== VPS26A (Vacuolar protein sorting-associated protein 26A) in Homo sapiens [O75436] (entries 1 to 253 of 1013) ==

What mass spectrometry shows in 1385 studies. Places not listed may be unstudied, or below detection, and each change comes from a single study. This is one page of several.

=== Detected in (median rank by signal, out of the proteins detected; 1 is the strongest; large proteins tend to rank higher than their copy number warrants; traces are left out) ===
esophageal epithelium [rank 200 of 2500 (1 study)]
choroid plexus organoids [rank 320 of 6300 (1 study)]
cardiac endothelial cells [rank 400 of 8400 (1 study)]
intermediate monocytes [rank 290 of 4100 (1 study)]
colon goblet cells [rank 400 of 6800 (1 study)]
transplanted colon organoids [rank 350 of 4700 (1 study)]
blood outgrowth endothelial cells [rank 490 of 8300 (1 study)]
kidney endothelial cells [rank 500 of 8500 (1 study)]
brain endothelial cells [rank 500 of 8500 (1 study)]
lung endothelial cells [rank 510 of 8500 (1 study)]
endothelial colony forming cells [rank 500 of 8300 (1 study)]
liver endothelial cells [rank 510 of 8400 (1 study)]
LS1034 cells [rank 490 of 7900 (1 study)]
patient-derived tumoroids [rank 450 of 6600 (1 study)]
Flp-In T-REx 293 cells [rank 530 of 8300 (1 study)]
microglia [rank 500 of 7200 (1 study)]
mammary epithelial and breast cancer cell lines [rank 390 of 4300 (1 study)]
ES-2 cells [rank 430 of 4800 (1 study)]
cultured breast cell line [rank 520 of 6900 (1 study)]
OVCAR-8 cells [rank 490 of 6000 (3 studies, 390 to 1100)]
SK-MEL-2 cells [rank 510 of 6600 (1 study)]
circulating osteoprogenitor cells [rank 340 of 2900 (1 study)]
gingival crevicular fluid (Homo sapiens with microbial community) [rank 320 of 2500 (1 study)]
JHOC-5 cells [rank 550 of 6900 (2 studies, 380 to 710)]
iPSC-derived macrophages [rank 450 of 4500 (4 studies, 320 to 1400)]
KM12SM cells [rank 550 of 6700 (1 study)]
OVSAHO cells [rank 480 of 5000 (1 study)]
MNT-1 cells [rank 520 of 5800 (2 studies, 370 to 660)]
IGROV1 cells [rank 490 of 5200 (1 study)]
QBI-293 cells [rank 580 of 7000 (1 study)]
olfactory mucosa [rank 400 of 3300 (1 study)]
KM12C cells [rank 570 of 6800 (1 study)]
osteoblasts [rank 600 of 7100 (1 study)]
EA.hy926 cells [rank 630 of 7900 (2 studies, 560 to 700)]
Flp-In 293 cells [rank 640 of 7700 (1 study)]
H441 cells [rank 630 of 7600 (3 studies, 370 to 1400)]
cultured adipocytes [rank 570 of 6000 (1 study)]
EGI-1 cells [rank 560 of 5800 (1 study)]
aortic smooth muscle cells [rank 540 of 5300 (1 study)]
mature monocyte-derived dendritic cells (Homo sapiens with human herpesvirus 1) [rank 460 of 3800 (1 study)]
germinal vesicle oocytes [rank 590 of 6000 (1 study)]
AC16 cells [rank 620 of 6500 (2 studies, 540 to 690)]
GP2d cells [rank 610 of 6200 (1 study)]
low-grade serous ovarian cancer cells [rank 450 of 3400 (1 study)]
OECM-1 cells [rank 630 of 6700 (1 study)]
placenta barrier model [rank 650 of 7000 (1 study)]
mature monocyte-derived dendritic cells [rank 490 of 3800 (1 study)]
dermal microvascular endothelial cells [rank 660 of 6700 (2 studies, 630 to 690)]
liver metastasis [rank 680 of 7000 (1 study)]
gingival fibroblasts (Homo sapiens with Human alphaherpesvirus 1) [rank 580 of 5200 (1 study)]
monocyte-derived mature dendritic cells (Homo sapiens with Human alphaherpesvirus 1) [rank 510 of 3900 (1 study)]
aortic endothelial cells [rank 650 of 6100 (2 studies, 520 to 770)]
OPM-2 cells [rank 750 of 8100 (1 study)]
limbal epithelial stem cells [rank 540 of 4100 (1 study)]
TIG-3 cells [rank 690 of 6700 (1 study)]
giant cell tumor of bone cells [rank 720 of 7000 (1 study)]
mobilized peripheral blood CD34+ cells [rank 780 of 8300 (1 study)]
CaOV3 cells [rank 610 of 5000 (1 study)]
macrophages [rank 520 of 3600 (2 studies, 470 to 570)]
leukemic stem/progenitor cells [rank 770 of 7800 (1 study)]
NIH:OVCAR-3 cells [rank 620 of 4900 (1 study)]
SKOV3-IP1 cells [rank 700 of 6300 (1 study)]
intestinal organoid monolayers (Homo sapiens with microbial community) [rank 700 of 6300 (1 study)]
A2780 cells [rank 770 of 7300 (3 studies, 690 to 930)]
brainstem [rank 570 of 4000 (1 study)]
skeletal muscle myotubes [rank 530 of 3400 (2 studies, 460 to 600)]
NCI-H660 cells [rank 880 of 9500 (1 study)]
stratum corneum [rank 540 of 3500 (1 study)]
SK-OV-3 cells [rank 600 of 4400 (4 studies, 310 to 1800)]
PC-3 and PC-3M cells [rank 470 of 2600 (1 study)]
iPSC-derived microglia [rank 640 of 4800 (4 studies, 440 to 890)]
skin organoid epidermis [rank 780 of 7100 (1 study)]
osteosarcoma cells [rank 780 of 7100 (1 study)]
monocyte-derived mature dendritic cells (Homo sapiens with Human alphaherpesvirus 2) [rank 580 of 3900 (1 study)]
OE33 cells [rank 630 of 4600 (2 studies, 490 to 760)]
HUVEC [rank 720 of 6000 (7 studies, 410 to 1300)]
NCI-H292 cells [rank 420 of 2000 (1 study)]
Panc 10.05 cells [rank 690 of 5500 (1 study)]
KM12L4a cells [rank 700 of 5600 (1 study)]
monocyte-derived mature dendritic cells [rank 590 of 3900 (1 study)]
lung microvascular endothelial cells [rank 650 of 4600 (1 study)]
NCI-H2030 cells [rank 720 of 5600 (2 studies, 520 to 920)]
organotypic epidermis [rank 780 of 6700 (1 study)]
A1847 cells [rank 640 of 4400 (1 study)]
2-cell embryo [rank 760 of 6100 (1 study)]
HEK293 Flp-In cells [rank 890 of 8400 (1 study)]
pelvis [rank 720 of 5400 (1 study)]
articular chondrocytes [rank 830 of 7200 (1 study)]
lymphoma cell lines [rank 930 of 9100 (1 study)]
BT-549 cells [rank 750 of 5900 (4 studies, 470 to 1800)]
AGS cells [rank 720 of 5300 (3 studies, 700 to 750)]
skull [rank 650 of 4200 (2 studies, 340 to 970)]
MEL202 R625G-DEG cells [rank 900 of 7900 (1 study)]
BT-20 cells [rank 790 of 6000 (2 studies, 580 to 1000)]
T-REx-293 cells [rank 860 of 7100 (2 studies, 740 to 970)]
BT-474 cells [rank 780 of 5800 (4 studies, 340 to 2000)]
epidermis of skin equivalent [rank 620 of 3700 (1 study)]
UMRC-2 cells [rank 500 of 2400 (1 study)]
neural stem cells [rank 950 of 8400 (2 studies, 520 to 1400)]
urothelial tumoroids [rank 650 of 3800 (1 study)]
honeycomb cyst airway [rank 630 of 3500 (1 study)]
rectal cancer [rank 670 of 4000 (1 study)]
substantia nigra [rank 750 of 5000 (2 studies, 580 to 920)]
dermis [rank 530 of 2500 (2 studies, 530 to 540)]
dermal fibroblasts [rank 780 of 5300 (10 studies, middle half 610 to 940)]
iPSC-derived dopaminergic neurons [rank 990 of 8800 (1 study)]
perirhinal cortex [rank 740 of 4900 (1 study)]
AML cells [rank 820 of 5800 (4 studies, 340 to 1300)]
MFM223 and MDA-MB-231 cells [rank 890 of 6900 (1 study)]
olfactory neuroepithelial cells [rank 580 of 2900 (1 study)]
GAMG cells [rank 900 of 7000 (2 studies, 880 to 910)]
cardiac fibroblasts [rank 610 of 3200 (2 studies, 480 to 740)]
MRC-5 cells (Homo sapiens with Simian adenovirus Y25 with Severe acute respiratory syndrome coronavirus 2) [rank 840 of 5900 (1 study)]
skin mast cells [rank 590 of 2900 (1 study)]
KM12 cells [rank 810 of 5500 (2 studies, 680 to 940)]
iPSC-derived endothelial cells [rank 900 of 6700 (1 study)]
DU145 cells [rank 860 of 6200 (2 studies, 570 to 1100)]
bronchial epithelial cells (Homo sapiens with Severe acute respiratory syndrome-related coronavirus) [rank 810 of 5400 (1 study)]
tumor [rank 860 of 6200 (1 study)]
synovial membrane [rank 910 of 7000 (1 study)]
3D bone model [rank 640 of 3300 (1 study)]
blood neutrophils [rank 690 of 3800 (9 studies, middle half 570 to 790)]
telencephalic organoids [rank 850 of 5900 (1 study)]
AsPC-1 cells [rank 700 of 4000 (3 studies, 650 to 770)]
U-87 MG cells [rank 800 of 5200 (4 studies, 690 to 1000)]
SNU-423 cells [rank 900 of 6600 (1 study)]
aortic valve [rank 690 of 3800 (1 study)]
neuroepithelial stem cells [rank 640 of 3200 (1 study)]
thoracic aorta [rank 930 of 6800 (1 study)]
MV4-11 cells [rank 900 of 6300 (6 studies, 620 to 1500)]
epidermal keratinocytes [rank 610 of 2900 (3 studies, 500 to 1500)]
lentoid bodies [rank 1100 of 8700 (1 study)]
prostate cancer organoids [rank 950 of 7100 (1 study)]
U251 cells [rank 850 of 5400 (3 studies, 700 to 1600)]
Calu-3 cells [rank 990 of 7400 (2 studies, 400 to 1600)]
meibomian gland carcinoma cells [rank 710 of 3800 (1 study)]
CA1 region of hippocampus [rank 840 of 5300 (1 study)]
bone marrow mesenchymal stromal cells [rank 800 of 4800 (2 studies, 440 to 1200)]
MCF7 and T47D cells [rank 1000 of 7400 (1 study)]
urothelial tumor cells [rank 710 of 3700 (1 study)]
A549 cells (Homo sapiens with Influenza A virus) [rank 980 of 7100 (4 studies, 830 to 2900)]
PC-3 cells [rank 890 of 5800 (10 studies, middle half 730 to 1100)]
mature monocyte-derived dendritic cells (Homo sapiens with human herpesvirus 2) [rank 720 of 3800 (1 study)]
ACHN cells [rank 680 of 3400 (1 study)]
iPSC-derived retinal pigment epithelium [rank 1000 of 7600 (1 study)]
monocytes (Homo sapiens with Zika virus) [rank 630 of 2800 (1 study)]
293T cells (Homo sapiens with Severe acute respiratory syndrome coronavirus 2) [rank 1000 of 7600 (1 study)]
adipose tissue mast cells [rank 650 of 3000 (1 study)]
A549 cells [rank 940 of 6200 (29 studies, middle half 630 to 1200)]
NB1 cells [rank 1100 of 8300 (2 studies, 950 to 1200)]
BLM cells [rank 1000 of 7700 (1 study)]
B cells [rank 640 of 2900 (3 studies, 320 to 1900)]
kidney tubular epithelial cells [rank 1200 of 9200 (1 study)]
brain microvascular endothelial cells [rank 840 of 4900 (5 studies, 830 to 1000)]
K562 cells [rank 920 of 5900 (24 studies, middle half 630 to 1300)]
exocrine pancreas [rank 920 of 5800 (2 studies, 750 to 1100)]
iPSC-derived midbrain dopaminergic neurons [rank 990 of 6800 (2 studies, 740 to 1200)]
MDA-MB-415 cells [rank 770 of 4000 (1 study)]
vertebra bone marrow [rank 890 of 5400 (1 study)]
colorectal cancer organoids [rank 950 of 6200 (3 studies, 930 to 1400)]
lung tumor [rank 830 of 4700 (5 studies, 710 to 1500)]
A549-ACE2 cells (Homo sapiens with Severe acute respiratory syndrome-related coronavirus) [rank 920 of 5700 (1 study)]
middle temporal gyrus [rank 690 of 3200 (1 study)]
HAP1 cells [rank 1000 of 7000 (12 studies, middle half 920 to 1300)]
hCMEC/D3 cells [rank 900 of 5500 (2 studies, 800 to 1000)]
bronchial epithelial cells (Homo sapiens with Severe acute respiratory syndrome coronavirus 2) [rank 900 of 5400 (1 study)]
intrahepatic cholangiocarcinoma cell lines [rank 630 of 2700 (1 study)]
JeKo-1 cells [rank 910 of 5500 (1 study)]
HMC3 cells [rank 1100 of 8100 (2 studies, 660 to 1600)]
BEAS-2B cells [rank 620 of 2500 (3 studies, 290 to 1200)]
SUM159PT cells [rank 930 of 5600 (5 studies, 280 to 2400)]
A431 cells [rank 980 of 6200 (4 studies, 660 to 1500)]
1321N1 cells [rank 1300 of 11000 (1 study)]
endothelial cells [rank 820 of 4300 (1 study)]
NCI-H23 cells [rank 920 of 5400 (2 studies, 500 to 1300)]
colon cancer cells [rank 980 of 6100 (1 study)]
trophoblast stem cells [rank 900 of 5200 (2 studies, 740 to 1100)]
ARPE-19 cells [rank 1000 of 6600 (2 studies, 690 to 1300)]
RD cells (Homo sapiens with Enterovirus A71) [rank 640 of 2600 (1 study)]
RMG-1 cells [rank 630 of 2500 (1 study)]
NCI-H838 cells [rank 700 of 3100 (1 study)]
IMR-90 cells [rank 1100 of 7500 (1 study)]
liver sinusoidal endothelial cells [rank 1000 of 6800 (1 study)]
sensorimotor cortex [rank 720 of 3200 (1 study)]
LNCaP cells [rank 900 of 5000 (8 studies, middle half 720 to 1300)]
pancreatic duct-like organoids [rank 920 of 5200 (2 studies, 730 to 1100)]
SW1990 cells [rank 1100 of 7000 (1 study)]
MCF10A cells [rank 970 of 5600 (9 studies, middle half 900 to 1400)]
CD8+ CAR-T cells [rank 1000 of 6400 (1 study)]
glomeruli [rank 800 of 3800 (2 studies, 540 to 1100)]
kidney tubulointerstitium [rank 1100 of 6800 (1 study)]
neutrophils [rank 720 of 3100 (4 studies, 490 to 860)]
HepG2 cells [rank 1000 of 6000 (20 studies, middle half 700 to 1300)]
H1944 cells [rank 670 of 2700 (1 study)]
RCC4 cells [rank 1000 of 6300 (1 study)]
KGN cells [rank 840 of 4100 (3 studies, 830 to 1100)]
melanoma [rank 1100 of 7300 (3 studies, 610 to 1700)]
Caco-2 cells [rank 910 of 4900 (6 studies, 700 to 1100)]
SW1463 cells [rank 1200 of 8600 (1 study)]
epidermis [rank 620 of 2300 (3 studies, 530 to 750)]
LPS141 cells [rank 1100 of 6600 (1 study)]
dermal lymphatic endothelial cells [rank 900 of 4600 (1 study)]
NCI-H1975 cells [rank 980 of 5500 (2 studies, 710 to 1200)]
MRC-5 cells [rank 910 of 4700 (2 studies, 770 to 1100)]
MIA PaCa-2 cells [rank 950 of 5100 (11 studies, middle half 750 to 1100)]
entorhinal cortex [rank 920 of 4800 (1 study)]
SiHa cells [rank 500 of 1400 (1 study)]
Calu-3 cells (Homo sapiens with Severe acute respiratory syndrome coronavirus 2) [rank 1100 of 7400 (4 studies, 420 to 1400)]
monocyte-derived macrophages [rank 830 of 3900 (10 studies, middle half 610 to 1100)]
retinal pigment epithelium [rank 1100 of 7100 (1 study)]
HGEK-16 gingival keratinocytes [rank 740 of 3100 (1 study)]
upper respiratory tract swabs (Homo sapiens with Severe acute respiratory syndrome coronavirus 2) [rank 460 of 1200 (1 study)]
HFFF-TERT fibroblasts [rank 1100 of 6900 (2 studies, 1000 to 1200)]
nasal secretions [rank 500 of 1400 (1 study)]
LP-1 cells [rank 1200 of 8100 (1 study)]
LM3 cells [rank 980 of 5300 (1 study)]
low-density neutrophils [rank 770 of 3200 (1 study)]
HFFF-TERT fibroblasts (Homo sapiens with Vaccinia virus) [rank 1100 of 6900 (2 studies, 1000 to 1200)]
prostate [rank 920 of 4700 (2 studies, 710 to 1100)]
vertebra [rank 1000 of 5700 (1 study)]
prefrontal cortex [rank 1300 of 8500 (1 study)]
astrocytes [rank 860 of 4000 (3 studies, 810 to 1700)]
bladder cancer cell lines [rank 960 of 4900 (1 study)]
skin fibroblasts [rank 880 of 4100 (9 studies, middle half 860 to 1700)]
293T cells [rank 1000 of 5400 (2 studies, 960 to 1000)]
tumor pericytes [rank 1000 of 5600 (1 study)]
neural progenitor cells [rank 1200 of 7300 (3 studies, 1100 to 2200)]
skin-derived mast cells [rank 880 of 4100 (1 study)]
H4 neuroglioma cells [rank 810 of 3500 (1 study)]
visceral adipose tissue [rank 650 of 2300 (3 studies, 650 to 1000)]
temporal artery [rank 900 of 4200 (1 study)]
RERF-LC-KJ cells [rank 790 of 3300 (1 study)]
bronchial epithelial cells [rank 840 of 3700 (3 studies, 790 to 1200)]
MDA-MB-468 cells [rank 1000 of 5600 (5 studies, 950 to 2100)]
epithelium overlying fibroblastic foci [rank 700 of 2500 (1 study)]
Hep3B2.1-7 cells [rank 1100 of 6600 (1 study)]
HFF-1 cells (Homo sapiens with Human betaherpesvirus 5) [rank 1000 of 5100 (1 study)]
frontal lobe [rank 760 of 3000 (1 study)]
myospheres [rank 700 of 2500 (1 study)]
SH-SY5Y cells [rank 1200 of 7300 (14 studies, middle half 830 to 1700)]
chronic lymphocytic leukemia cells [rank 870 of 3800 (3 studies, 570 to 1300)]
T24 cells [rank 930 of 4400 (4 studies, 570 to 1500)]
A-498 cells [rank 1000 of 5300 (2 studies, 980 to 1100)]
synovial fibroblasts [rank 1100 of 6000 (1 study)]
CHP-212 cells [rank 620 of 1900 (1 study)]
OE19 cells [rank 800 of 3200 (1 study)]
BJ-5ta cells [rank 1100 of 6400 (1 study)]
A673 cells [rank 1100 of 5900 (2 studies, 1000 to 1200)]
Huh7 cells [rank 1200 of 7300 (10 studies, middle half 940 to 1600)]
glioma stem cells [rank 1200 of 7000 (3 studies, 970 to 1400)]
fibroblasts (Homo sapiens with Human betaherpesvirus 5) [rank 1200 of 6900 (1 study)]
bone marrow mesenchymal stem cells [rank 900 of 4000 (3 studies, 760 to 1700)]
coronary artery smooth muscle cells [rank 850 of 3600 (2 studies, 700 to 1000)]